**pkac-1, cAMP-dependent protein kinase type 3, Neurospora crassa**

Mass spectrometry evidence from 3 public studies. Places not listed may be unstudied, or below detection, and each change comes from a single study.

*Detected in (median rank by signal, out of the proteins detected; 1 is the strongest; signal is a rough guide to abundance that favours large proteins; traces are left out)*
• cultured cells  no. 1500 of 3200 (2 studies, 1200 to 1700)
• conidia  no. 1700 of 3600 (1 study)
• mycelium  no. 1800 of 3600 (1 study)